## Myelin basic protein (MBP), Gallus gallus [A0A3Q3A587]

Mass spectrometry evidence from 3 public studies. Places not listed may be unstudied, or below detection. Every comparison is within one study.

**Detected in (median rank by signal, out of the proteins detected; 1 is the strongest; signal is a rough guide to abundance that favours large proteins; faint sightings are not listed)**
brain; #1200 of 6300 (1 study)
breast muscle; #550 of 1300 (1 study)
liver; #1300 of 5300 (1 study)